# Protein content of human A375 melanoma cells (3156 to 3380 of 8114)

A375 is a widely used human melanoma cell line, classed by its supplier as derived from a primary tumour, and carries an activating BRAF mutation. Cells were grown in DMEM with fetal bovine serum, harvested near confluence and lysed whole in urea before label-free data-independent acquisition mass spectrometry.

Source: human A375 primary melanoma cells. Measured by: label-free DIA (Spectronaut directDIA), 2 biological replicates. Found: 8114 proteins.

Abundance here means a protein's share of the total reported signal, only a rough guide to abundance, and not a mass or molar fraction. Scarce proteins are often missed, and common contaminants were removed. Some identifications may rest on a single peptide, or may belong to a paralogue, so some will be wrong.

Gene	Protein id	Amount (ppm)
SCAF1	Q9H7N4	40
CASP8	Q14790	40
RBM34	P42696	40
CCDC6	Q16204	40
MNAT1	P51948	40
MAD1L1	Q9Y6D9	40
C8orf33	Q9H7E9	40
MRPL16	Q9NX20	40
PSMB8	P28062	40
CNOT9	Q92600	40
TLE3	Q04726	40
WAPL	Q7Z5K2	40
GPX4	P36969	40
INTS13	Q9NVM9	40
GLG1	Q92896	40
NUDT2	P50583	39
PHF23	Q9BUL5	39
UFL1	O94874	39
PKN1	Q16512	39
INPP4B	O15327	39
ADISSP	Q9GZN8	39
SNF8	Q96H20	39
MED1	Q15648	39
FAM91A1	Q658Y4	39
AKT1	P31749	39
MAP4K4	O95819	39
YRDC	Q86U90	39
PCCA	P05165	39
ITCH	Q96J02	39
NAA30	Q147X3	39
SMCHD1	A6NHR9	39
PMS2	P54278	39
PAAF1	Q9BRP4	39
ZC3H11A	O75152	39
RAB5C	P51148	39
TMEM205	Q6UW68	39
MTX2	O75431	39
PPIL4	Q8WUA2	39
MT-CO1	P00395	39
TBC1D23	Q9NUY8	39
USP8	P40818	39
NHSL1	Q5SYE7	39
TFIP11	Q9UBB9	39
CLIP2	Q9UDT6	39
NCDN	Q9UBB6	39
MPHOSPH6	Q99547	39
TJP2	Q9UDY2	39
PFKFB2	O60825	39
NFYC	Q13952	39
GEMIN4	P57678	39
SAR1A	Q9NR31	39
DCXR	Q7Z4W1	39
MPC2	O95563	39
URI1	O94763	39
CIAO2A	Q9H5X1	39
HSD17B11	Q8NBQ5	39
EXOC2	Q96KP1	39
SLAIN2	Q9P270	39
TPM1	P09493	39
HEBP2	Q9Y5Z4	39
TELO2	Q9Y4R8	39
MON2	Q7Z3U7	39
VKORC1L1	Q8N0U8	39
ANAPC1	Q9H1A4	39
PDPK1	O15530	39
ATP6AP1	Q15904	39
ALDH1L2	Q3SY69	39
BET1L	Q9NYM9	39
HPDL	Q96IR7	39
COX7A2L	O14548	39
GNB4	Q9HAV0	39
KSR1	Q8IVT5	38
FXN	Q16595	38
UBE2A	P49459	38
SLC25A17	O43808	38
GSTM3	P21266	38
PPP1R9B	Q96SB3	38
TXNDC9	O14530	38
CCDC47	Q96A33	38
YIF1A	O95070	38
NCKIPSD	Q9NZQ3	38
RNF40	O75150	38
PKN2	Q16513	38
SEC24D	O94855	38
HEATR6	Q6AI08	38
C17orf75	Q9HAS0	38
MAGEC2	Q9UBF1	38
ASCC2	Q9H1I8	38
ETFDH	Q16134	38
RBPJ	Q06330	38
LPXN	O60711	38
MECR	Q9BV79	38
CNIH4	Q9P003	38
INTS4	Q96HW7	38
SH3BP1	Q9Y3L3	38
HERC4	Q5GLZ8	38
CTHRC1	Q96CG8	38
CDC42BPA	Q5VT25	38
USP6NL	Q92738	38
CBX1	P83916	38
JTB	O76095	38
DDX10	Q13206	38
MEF2D	Q14814	38
SEPTIN10	Q9P0V9	38
CAB39	Q9Y376	38
LIMS1	P48059	38
SRP19	P09132	38
SLC7A1	P30825	38
ASB14	A6NK59	38
CERT1	Q9Y5P4	38
GMPR2	Q9P2T1	38
TRPV2	Q9Y5S1	38
FOXRED1	Q96CU9	38
SCYL2	Q6P3W7	38
ASPSCR1	Q9BZE9	38
CDK1	P06493	38
TRAPPC4	Q9Y296	38
LUZP1	Q86V48	38
NELFA	Q9H3P2	38
NOP53	Q9NZM5	38
YKT6	O15498	38
WDR55	Q9H6Y2	38
RRM2B	Q7LG56	38
CCDC134	Q9H6E4	37
DAB2	P98082	37
CCZ1B/CCZ1	P86790	37
NARS2	Q96I59	37
PPFIA1	Q13136	37
OTUD7B	Q6GQQ9	37
PPAN	Q9NQ55	37
PELO	Q9BRX2	37
CHMP1A	Q9HD42	37
PUM2	Q8TB72	37
GPN1	Q9HCN4	37
POMK	Q9H5K3	37
TJP1	Q07157	37
HIRIP3	Q9BW71	37
CDC16	Q13042	37
TFAP2B	Q92481	37
GSTM2	P28161	37
PRKCA	P17252	37
SPG7	Q9UQ90	37
CHCHD1	Q96BP2	37
MAP1B	P46821	37
EIF4A2	Q14240	37
NRF1	Q16656	37
C19orf53	Q9UNZ5	37
CDK4	P11802	37
ALKBH5	Q6P6C2	37
OSBPL2	Q9H1P3	37
DNM3	Q9UQ16	37
NT5C2	P49902	37
NDRG1	Q92597	37
CCNH	P51946	37
DDX20	Q9UHI6	37
NSUN5	Q96P11	37
PTPN9	P43378	37
PIGO	Q8TEQ8	37
OSBPL9	Q96SU4	37
KTI12	Q96EK9	37
RCOR3	Q9P2K3	37
HDHD2	Q9H0R4	37
GNPDA2	Q8TDQ7	37
COX19	Q49B96	37
IFT25	Q9Y547	37
STAM2	O75886	37
FKBP11	Q9NYL4	37
COIL	P38432	37
DDAH1	O94760	37
NLN	Q9BYT8	36
COA4	Q9NYJ1	36
COG1	Q8WTW3	36
MRM3	Q9HC36	36
FAM210A	Q96ND0	36
ATE1	O95260	36
MAGEA10	P43363	36
ITPR3	Q14573	36
SCAMP2	O15127	36
ZCCHC17	Q9NP64	36
TOX4	O94842	36
PDCD2L	Q9BRP1	36
EFHD1	Q9BUP0	36
MAPK9	P45984	36
XAB2	Q9HCS7	36
TMED8	Q6PL24	36
EXOC7	Q9UPT5	36
ADGRL3	Q9HAR2	36
PLD3	Q8IV08	36
MCRIP1	C9JLW8	36
COPS7A	Q9UBW8	36
TMCO1	Q9UM00	36
METTL14	Q9HCE5	36
SMG9	Q9H0W8	36
CAPN5	O15484	36
MT-ND2	P03891	36
RHOT1	Q8IXI2	36
RABL3	Q5HYI8	36
ZW10	O43264	36
GRIPAP1	Q4V328	36
LSS	P48449	36
CISD2	Q8N5K1	36
PDIA5	Q14554	36
PHLDA1	Q8WV24	36
COQ8B	Q96D53	36
MCMBP	Q9BTE3	36
LTV1	Q96GA3	36
CDC23	Q9UJX2	36
THTPA	Q9BU02	36
DERL1	Q9BUN8	36
RNASEH2B	Q5TBB1	36
TRIP10	Q15642	36
PPP6C	O00743	36
EARS2	Q5JPH6	36
LYRM7	Q5U5X0	36
PLA2G4A	P47712	36
EMC3	Q9P0I2	36
SLC44A1	Q8WWI5	36
UBXN4	Q92575	35
PPCS	Q9HAB8	35
ARPIN	Q7Z6K5	35
TFCP2	Q12800	35
DERPC	P0CG12	35
SLC20A1	Q8WUM9	35
GPALPP1	Q8IXQ4	35
GFM2	Q969S9	35